# Dihydrolipoamide acetyltransferase component of pyruvate dehydrogenase complex (DBT) in Chlorocebus sabaeus

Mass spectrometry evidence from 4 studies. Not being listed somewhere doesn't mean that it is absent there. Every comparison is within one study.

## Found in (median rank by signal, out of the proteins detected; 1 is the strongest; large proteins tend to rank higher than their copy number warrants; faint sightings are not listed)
  Vero E6 cells (Chlorocebus sabaeus with Severe acute respiratory syndrome coronavirus 2)  no. 2300 of 4400 (3 studies, 1400 to 3100)
  Vero E6 cells  no. 3300 of 6100 (1 study)
  COS-7 cells  no. 4100 of 7900 (1 study)